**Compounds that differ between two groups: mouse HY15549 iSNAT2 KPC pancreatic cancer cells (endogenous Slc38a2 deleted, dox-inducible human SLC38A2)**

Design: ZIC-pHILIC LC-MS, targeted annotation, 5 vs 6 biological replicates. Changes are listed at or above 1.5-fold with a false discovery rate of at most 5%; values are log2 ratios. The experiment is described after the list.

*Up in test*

| Molecule | Log2 ratio |
| --- | --- |
| CAR 3:0 | +3.2 |
| CAR 5:0 | +2.9 |
| beta-Glycerophosphoric acid | +2.9 |
| dCMP | +2.8 |
| CAR 2:0 | +2.6 |
| Cysteinylglycine | +2.5 |
| Carnitine | +2.4 |
| Galactitol | +2.4 |
| Hypotaurine | +2.1 |
| Guanosine | +2.0 |
| Deoxycarnitine | +2.0 |
| Glutathione | +2.0 |
| CAR 4:0 | +2.0 |
| N-Acetylneuraminic acid | +2.0 |
| Carnosine | +1.9 |
| 2-Oxoglutaric acid | +1.9 |
| Glycerophosphocholine | +1.9 |
| Pantothenic acid | +1.9 |
| Taurine | +1.8 |
| Phosphocreatine | +1.7 |
| 3-Hydroxybutyric acid | +1.7 |
| Creatine | +1.7 |
| Hypoxanthine | +1.5 |
| beta-Alanine | +1.5 |
| GMP | +1.5 |

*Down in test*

| Molecule | Log2 ratio |
| --- | --- |
| N-Acetylputrescine | -3.5 |
| Asparagine | -2.6 |
| Glutamine | -2.5 |
| Cystathionine | -2.4 |
| Methionine | -2.2 |
| Phosphoserine | -1.8 |
| Aspartic acid | -1.8 |
| Alanine | -1.8 |
| N-Acetylalanine | -1.7 |
| Threonine | -1.6 |
| Histidine | -1.5 |
| Kynurenine | -1.4 |
| Tyrosine | -1.1 |
| Serine | -1.1 |
| Leucine | -1.1 |
| Ornithine | -1.1 |
| Phenylalanine | -1.0 |
| Isoleucine | -0.9 |
| Lysine | -0.9 |
| N-Acetylglutamic acid | -0.9 |
| Tryptophan | -0.9 |
| Arginine | -0.7 |

What differed: SNAT2 knockout (no doxycycline) vs SNAT2 re-expressed (doxycycline). SNAT2 (SLC38A2) is a sodium-coupled transporter that brings small neutral amino acids such as alanine, glutamine, asparagine, serine, threonine and methionine into cells. In this mouse pancreatic cancer line the endogenous gene is deleted and a human copy is expressed only when doxycycline is present. Leaving out doxycycline for about a day therefore gives acute SNAT2 loss within the same cell population. Both groups received water as a vehicle and were grown with dialysed serum before extraction.

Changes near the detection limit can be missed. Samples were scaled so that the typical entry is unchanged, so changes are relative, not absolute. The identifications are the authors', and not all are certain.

Without SNAT2 the cells hold less asparagine, glutamine, methionine, alanine, threonine and serine, which are known SNAT2 substrates. Other amino acids, such as aspartate and histidine, are also lower. Glutathione, cysteinylglycine, taurine, hypotaurine, carnitine and short-chain acylcarnitines rise, and N-acetylputrescine falls strongly. The two groups also differ in doxycycline exposure, which can affect mitochondrial function on its own.